Title: LHX4, LIM/homeobox protein Lhx4, Homo sapiens

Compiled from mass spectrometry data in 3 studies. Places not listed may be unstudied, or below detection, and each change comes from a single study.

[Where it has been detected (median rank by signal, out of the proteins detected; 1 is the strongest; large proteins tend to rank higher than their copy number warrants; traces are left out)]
- iPSC-derived neural cells	rank 3300 of 8300 (1 study)

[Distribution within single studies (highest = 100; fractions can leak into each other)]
- COG-LL-402h cells 100, CCRF-CEM cells 31, 697 cells 21, P30-OHKUBO cells 19, down to COG-LL-355h cells 2

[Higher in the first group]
- human KOLF2.1J iPSCs differentiated into neurons in culture; day 10 of neuronal differentiation vs undifferentiated iPSCs: quantified only in day 10 (n=5)
- human KOLF2.1J iPSCs differentiated into neurons in culture; day 14 of neuronal differentiation vs undifferentiated iPSCs: quantified only in day 14 (n=5)
- human KOLF2.1J iPSCs differentiated into neurons in culture; day 21 of neuronal differentiation vs undifferentiated iPSCs: quantified only in day 21 (n=5)